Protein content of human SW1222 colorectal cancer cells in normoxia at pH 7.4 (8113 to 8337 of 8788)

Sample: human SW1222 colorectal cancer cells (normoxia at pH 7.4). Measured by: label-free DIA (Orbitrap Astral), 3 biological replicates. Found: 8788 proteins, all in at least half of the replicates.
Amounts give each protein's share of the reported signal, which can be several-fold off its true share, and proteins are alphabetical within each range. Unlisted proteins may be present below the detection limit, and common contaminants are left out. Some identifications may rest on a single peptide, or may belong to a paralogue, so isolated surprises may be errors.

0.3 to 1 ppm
- ABLIM2
- ADAM19
- ADCK2
- AGO3
- AGTRAP
- AKAP7
- AKNA
- ANTXR2
- AOC2
- ARL13B
- ASB4
- ATRN
- BAHD1
- BMAL1
- BOD1
- BTBD7
- C14orf93
- C19orf25
- C1orf50
- C1RL
- C2orf72
- C6orf47
- CCN1
- CCND3
- CCPG1
- CDC14A
- CDC26
- CDC42EP5
- CDK10
- CEBPZOS
- CEP162
- CEP63
- CEP83
- CEP89
- CILK1
- CLDN1
- CLN3
- CNIH4
- COA5
- COL10A1
- COL11A1
- COL1A2
- COLGALT2
- CPVL
- CRAMP1
- CREB3
- CRPPA
- CYB561
- DCLRE1B
- DGCR6L
- DMRTA2
- DNAAF1
- DNAJB9
- E2F1
- E2F6
- EEF1AKMT2
- ELK1
- ELMO2
- ENTPD4
- EPHA4
- FADS2
- FAM193A
- FANCA
- FBP2
- FEM1A
- FHDC1
- GARRE1
- GDPD1
- GGT7
- GID8
- GKAP1
- GPANK1
- GPT
- GUCD1
- HAVCR1
- HDAC5
- HENMT1
- HPS5
- HPSE
- HSD11B2
- HSPBAP1
- HYKK
- IFFO2
- IFI30
- IFNGR1
- IFT140
- IGFALS
- IL10RB
- IL17RB
- IL4R
- IL6ST
- INTS6L
- IRX2
- JAK2
- JDP2
- KAT6B
- KCTD2
- KDM5D
- KIAA1549
- KYAT1
- LACC1
- LEPROT
- LRFN4
- LYSMD4
- MAGED1
- MAPK7
- MB
- MBD6
- MEGF8
- METTL4
- MEX3A
- MIGA1
- MIS12
- MPC1
- MRPL54
- MST1
- MT1L
- MTSS2
- NCS1
- NDFIP1
- NEIL3
- NR2C1
- NTAN1
- NUDT22
- P2RX4
- PALB2
- PARD3B
- PERP
- PIGH
- PIGQ
- PITPNM2
- PLA2G4B
- PLD1
- PLSCR3
- PLTP
- POC1A
- POLR3H
- POTEKP
- PRKRIP1
- PROSER3
- PRR36
- PRTN3
- PXYLP1
- R3HDM2
- RAB2B
- RAD51B
- RAPGEF2
- RBAK
- RBKS
- RCBTB2
- REV3L
- REX1BD
- RHBDD2
- RMDN2
- RNF166
- RNPEPL1
- RTEL1
- RTL10
- SEC11C
- SELENOH
- SEMA3F
- SERINC1
- SERPINA10
- SERPINE2
- SGSM3
- SH3RF1
- SIAH1
- SLC19A2
- SLC25A38
- SLC2A4
- SLC35C2
- SLC4A8
- SLC9A7
- SPA17
- SPIDR
- SPIN2A/SPIN2B
- SRGAP2
- STK17A
- STON2
- STYX
- SYS1
- TADA2A
- TANGO2
- TASP1
- TATDN3
- TBC1D30
- TBC1D8B
- TCF7
- TET2
- TLE1
- TMC4
- TMEM161B
- TMEM50A
- TMPPE
- TMTC4
- TNFRSF11A
- TNFRSF1A
- TOR2A
- TRIM59
- TTC31
- TTC39C
- TUBB1
- UHMK1
- USB1
- USP38
- WDR54
- WRAP73
- ZBTB25
- ZC3H10
- ZFAND2B
- ZFAT
- ZKSCAN4
- ZMAT3
- ZNF302
- ZNF408
- ZNF468
- ZNF506
- ZNF516
- ZNF587B
- ZNF653
- ZNF708
- ZNF724
- ZNF761
- ZNF791
- ZSWIM7